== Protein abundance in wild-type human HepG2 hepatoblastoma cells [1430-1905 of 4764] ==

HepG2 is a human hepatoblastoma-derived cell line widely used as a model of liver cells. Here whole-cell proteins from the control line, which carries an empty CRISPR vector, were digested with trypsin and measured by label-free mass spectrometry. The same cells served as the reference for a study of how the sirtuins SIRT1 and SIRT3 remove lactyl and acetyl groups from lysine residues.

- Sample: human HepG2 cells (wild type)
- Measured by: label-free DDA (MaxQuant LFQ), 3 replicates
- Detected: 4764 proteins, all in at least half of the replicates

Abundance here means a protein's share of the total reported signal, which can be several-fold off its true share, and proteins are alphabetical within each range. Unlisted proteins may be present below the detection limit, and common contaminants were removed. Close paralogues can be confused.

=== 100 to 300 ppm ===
symbol	accession
AASDHPPT	Q9NRN7
ABHD10	Q9NUJ1
ACACA	Q13085
ACO1	P21399
ACOX1	Q15067
ACTR6	Q9GZN1
ADGRE5	P48960
AFAP1	Q8N556
AFG3L2	Q9Y4W6
AHCYL1	O43865
AHNAK2	Q8IVF2
AIFM2	Q9BRQ8
ALG8	Q9BVK2
ANKHD1	Q8IWZ3
ANXA11	P50995
AP1M1	Q9BXS5
AP2S1	P53680
APRT	P07741
ARHGEF18	Q6ZSZ5
ARPC1A	Q92747
ARPC5L	Q9BPX5
ASNS	P08243
ATAD1	Q8NBU5
ATP6V1E1	P36543
ATXN2L	Q8WWM7
BAG6	P46379
BLM	P54132
BLVRA	P53004
BRD4	O60885
BYSL	Q13895
C9orf78	Q9NZ63
CALCOCO2	Q13137
CAPNS1	P04632
CARHSP1	Q9Y2V2
CARMIL1	Q5VZK9
CAVIN1	Q6NZI2
CCAR1	Q8IX12
CCDC51	Q96ER9
CD151	P48509
CD46	P15529
CDA	P32320
CDC5L	Q99459
CDC73	Q6P1J9
CDK2	P24941
CFL2	Q9Y281
CHD4	Q14839
CHLSN	Q9BRJ6
CHMP4A	Q9BY43
CIAPIN1	Q6FI81
CLIC4	Q9Y696
CLPX	O76031
CLUH	O75153
CMBL	Q96DG6
CMC2	Q9NRP2
CNN2	Q99439
COA3	Q9Y2R0
COPS2	P61201
COPS3	Q9UNS2
COPS8	Q99627
COQ6	Q9Y2Z9
COX20	Q5RI15
CPSF7	Q8N684
CRTAP	O75718
CSTF1	Q05048
CSTF2	P33240
CTBP1	Q13363
CTNNA2	P26232
CTNND1	O60716
CTR9	Q6PD62
CTSB	P07858
CTSL	P07711
CUL4B	Q13620
CYB5A	P00167
CYRIB	Q9NUQ9
DAB2	P98082
DCTPP1	Q9H773
DDX19B	Q9UMR2
DDX24	Q9GZR7
DDX56	Q9NY93
DHX36	Q9H2U1
DIABLO	Q9NR28
DNAAF5	Q86Y56
DNAJA3	Q96EY1
DNAJC8	O75937
DNM2	P50570
DPM3	Q9P2X0
DR1	Q01658
DYNC1LI1	Q9Y6G9
DYNC1LI2	O43237
DYNLT3	P51808
ECE1	P42892
ECPAS	Q5VYK3
EDC4	Q6P2E9
EIF2A	Q9BY44
EIF2B1	Q14232
EIF4E	P06730
EIF4G2	P78344
ELAC2	Q9BQ52
EMC1	Q8N766
ENAH	Q8N8S7
ENSA	O43768
EPB41L2	O43491
ERLIN1	O75477
ESYT2	A0FGR8
EXOSC10	Q01780
EXOSC2	Q13868
EXOSC4	Q9NPD3
EXOSC6	Q5RKV6
EXOSC7	Q15024
FBXO22	Q8NEZ5
FDFT1	P37268
FDXR	P22570
FLII	Q13045
FLOT2	Q14254
FNBP1	Q96RU3
FTL	P02792
FXR2	P51116
GALK1	P51570
GAR1	Q9NY12
GBA1	P04062
GBE1	Q04446
GCSH	P23434
GDA	Q9Y2T3
GFPT1	Q06210
GGCT	O75223
GHITM	Q9H3K2
GIPC1	O14908
GNAS	Q5JWF2
GNPDA1	P46926
GNS	P15586
GOLGB1	Q14789
GOLPH3	Q9H4A6
GOLT1B	Q9Y3E0
GORASP2	Q9H8Y8
GPKOW	Q92917
HACD2	Q6Y1H2
HAGH	Q16775
HDGFL2	Q7Z4V5
HEBP1	Q9NRV9
HEXIM1	O94992
HIBCH	Q6NVY1
HK1	P19367
IDE	P14735
IDH3B	O43837
IDH3G	P51553
IK	Q13123
ILKAP	Q9H0C8
IMPA2	O14732
IMPDH1	P20839
IRF2BP2	Q7Z5L9
ITGA3	P26006
ITGAV	P06756
ITGB5	P18084
ITPA	Q9BY32
KIF1B	O60333
KLC1	Q07866
LACTB2	Q53H82
LAMC1	P11047
LAMTOR5	O43504
LAP3	P28838
LARP4	Q71RC2
LARP4B	Q92615
LETM1	O95202
LPCAT1	Q8NF37
LRRC40	Q9H9A6
LSM8	O95777
LYAR	Q9NX58
MAGED2	Q9UNF1
MAGT1	Q9H0U3
MAPK1	P28482
MCRS1	Q96EZ8
MCTS1	Q9ULC4
MEN1	O00255
MFF	Q9GZY8
MIX23	Q4VC31
MLEC	Q14165
MPHOSPH10	O00566
MRPL10	Q7Z7H8
MRPL19	P49406
MRPL22	Q9NWU5
MRPL23	Q16540
MRPL39	Q9NYK5
MRPL49	Q13405
MRPL53	Q96EL3
MRPS22	P82650
MRPS23	Q9Y3D9
MRPS27	Q92552
MRPS31	Q92665
MRPS7	Q9Y2R9
MT-ATP8	P03928
MTX1	Q13505
MVP	Q14764
MYADM	Q96S97
MYCBP	Q99417
MYG1	Q9HB07
MYO1B	O43795
MYO1E	Q12965
NAA10	P41227
NADK2	Q4G0N4
NAE1	Q13564
NAPRT	Q6XQN6
NCAPG	Q9BPX3
NCAPH2	Q6IBW4
NCKAP1	Q9Y2A7
NCLN	Q969V3
NCOR2	Q9Y618
NCSTN	Q92542
NDUFA7	O95182
NDUFA8	P51970
NDUFAF2	Q8N183
NDUFB4	O95168
NDUFB5	O43674
NDUFS4	O43181
NDUFV1	P49821
NHERF2	Q15599
NIPSNAP2	O75323
NIT2	Q9NQR4
NOC3L	Q8WTT2
NPLOC4	Q8TAT6
NSA2	O95478
NT5DC1	Q5TFE4
NTMT1	Q9BV86
NUFIP2	Q7Z417
NUP107	P57740
NUP205	Q92621
NUP214	P35658
NUP50	Q9UKX7
NUP62	P37198
OGFR	Q9NZT2
OTUB1	Q96FW1
PACSIN2	Q9UNF0
PACSIN3	Q9UKS6
PAFAH1B2	P68402
PAFAH1B3	Q15102
PAIP1	Q9H074
PAPSS1	O43252
PARVA	Q9NVD7
PBK	Q96KB5
PCYOX1	Q9UHG3
PDCD2L	Q9BRP1
PDCD4	Q53EL6
PDLIM5	Q96HC4
PDLIM7	Q9NR12
PDS5B	Q9NTI5
PFDN4	Q9NQP4
PFKL	P17858
PGAM5	Q96HS1
PGP	A6NDG6
PHF5A	Q7RTV0
PIN1	Q13526
PLAA	Q9Y263
PLAUR	Q03405
PLCG1	P19174
PLRG1	O43660
PMF1	Q6P1K2
PMPCB	O75439
PNPLA6	Q8IY17
POLDIP2	Q9Y2S7
POLR2E	P19388
PPA2	Q9H2U2
PPIH	O43447
PPP1CC	P36873
PPP1R10	Q96QC0
PPP1R12A	O14974
PPP2R2A	P63151
PQBP1	O60828
PRKACA	P17612
PRKAR1A	P10644
PRKCI	P41743
PRPF31	Q8WWY3
PRPF40A	O75400
PRRC2C	Q9Y520
PSIP1	O75475
PSME2	Q9UL46
PSMG1	O95456
PUM3	Q15397
PWP2	Q15269
PXN	P49023
RAB21	Q9UL25
RAB31	Q13636
RAB5A	P20339
RAD23A	P54725
RAVER1	Q8IY67
RBM26	Q5T8P6
RBM4	Q9BWF3
RBX1	P62877
RFC4	P35249
RFC5	P40937
RHEB	Q15382
RIF1	Q5UIP0
RNF213	Q63HN8
RPA3	P35244
RPL7L1	Q6DKI1
RPP30	P78346
RPRD2	Q5VT52
RRP1	P56182
RRP1B	Q14684
SAMM50	Q9Y512
SAP18	O00422
SBDS	Q9Y3A5
SCAMP1	O15126
SCARB2	Q14108
SCFD1	Q8WVM8
SEC11A	P67812
SEC63	Q9UGP8
SEH1L	Q96EE3
SEPTIN11	Q9NVA2
SF3A2	Q15428
SF3B6	Q9Y3B4
SGPL1	O95470
SHMT1	P34896
SIN3A	Q96ST3
SKIC8	Q9GZS3
SLC1A3	P43003
SLC25A10	Q9UBX3
SLC25A22	Q9H936
SLC25A24	Q6NUK1
SLC2A3/SLC2A14	P11169
SLC35F6	Q8N357
SLC38A1	Q9H2H9
SLC39A14	Q15043
SMAP	O00193
SMARCB1	Q12824
SMCHD1	A6NHR9
SMU1	Q2TAY7
SNAPIN	O95295
SNW1	Q13573
SNX1	Q13596
SNX12	Q9UMY4
SON	P18583
SORBS1	Q9BX66
SRP68	Q9UHB9
SRP72	O76094
SRSF11	Q05519
SSU72	Q9NP77
STAG2	Q8N3U4
STAT1	P42224
SUCLA2	Q9P2R7
SUMF2	Q8NBJ7
SYAP1	Q96A49
SYMPK	Q92797
TACO1	Q9BSH4
TBCB	Q99426
TBL2	Q9Y4P3
TBL3	Q12788
TCEA1	P23193
TFG	Q92734
THEM6	Q8WUY1
TM9SF3	Q9HD45
TMED4	Q7Z7H5
TMEM160	Q9NX00
TMEM256	Q8N2U0
TMEM70	Q9BUB7
TMX2	Q9Y320
TNFAIP8	O95379
TNFSF9	P41273
TOMM34	Q15785
TOP2A	P11388
TPBG	Q13641
TPP2	P29144
TRMT1	Q9NXH9
TSR1	Q2NL82
TUBB3	Q13509
TUBG1/TUBG2	P23258
TXN2	Q99757
TXNDC12	O95881
TXNL1	O43396
U2SURP	O15042
UBA5	Q9GZZ9
UBR4	Q5T4S7
UBXN4	Q92575
UGGT1	Q9NYU2
UHRF1	Q96T88
UMPS	P11172
UPF1	Q92900
UTP15	Q8TED0
UTP18	Q9Y5J1
UTP3	Q9NQZ2
VAMP8	Q9BV40
VPS13A	Q96RL7
VPS26A	O75436
VPS29	Q9UBQ0
VPS4B	O75351
WDR12	Q9GZL7
WDR18	Q9BV38
WDR43	Q15061
WDR75	Q8IWA0
XPNPEP1	Q9NQW7
YTHDF2	Q9Y5A9
ZMPSTE24	O75844
ZNF326	Q5BKZ1

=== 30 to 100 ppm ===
gene_name	protein_id
ADAM10	O14672
AK3	Q9UIJ7
AK4	P27144
AKR1C3	P42330
AKR7A2	O43488
ARF5	P84085
ARHGAP1	Q07960
ATF1	P18846
ATP5MJ	P56378
BAIAP2L1	Q9UHR4
BIN1	O00499
BMS1	Q14692
CACNG6	Q9BXT2
CARM1	Q86X55
CD47	Q08722
CPNE1	Q99829
DARS2	Q6PI48
DDX31	Q9H8H2
DIAPH1	O60610
DIS3	Q9Y2L1
DNASE2	O00115
DUSP12	Q9UNI6
ELOVL5	Q9NYP7
EXOSC9	Q06265
FKBP8	Q14318
GLRX5	Q86SX6
GOLGA4	Q13439
GPS1	Q13098
HDAC1	Q13547
HSPBP1	Q9NZL4
IFI16	Q16666
IGSF3	O75054
IMP3	Q9NV31
KIF23	Q02241
LANCL1	O43813
MAP2K1	Q02750
MAP7	Q14244
METAP2	P50579
MPDU1	O75352
MRPL20	Q9BYC9
MRPS17	Q9Y2R5
MRPS6	P82932
MSH6	P52701
MT-ND5	P03915
MTR	Q99707
NCBP2	P52298
NDUFAF4	Q9P032
NDUFB3	O43676
NIPSNAP1	Q9BPW8
NOC4L	Q9BVI4
NOL7	Q9UMY1
NUCB2	P80303
NUP85	Q9BW27
OSBP	P22059
OXSR1	O95747
PALLD	Q8WX93
PDHX	O00330
POLR1C	O15160
PRRC2A	P48634
PSAP	P07602
PTCD3	Q96EY7
PTRH2	Q9Y3E5
PUS7	Q96PZ0
RELA	Q04206
RNASEH2A	O75792
RRP36	Q96EU6
SAFB	Q15424
SAR1B	Q9Y6B6
SDF2L1	Q9HCN8
SLC35B2	Q8TB61
SPC24	Q8NBT2
SPCS1	Q9Y6A9
SRP54	P61011
SUGT1	Q9Y2Z0
SYNGR2	O43760
THOC6	Q86W42
TNPO3	Q9Y5L0
TTC1	Q99614
UBA3	Q8TBC4
UBE2A	P49459
UBQLN4	Q9NRR5
VIRMA	Q69YN4
WDR36	Q8NI36
WDR5	P61964
ZRANB2	O95218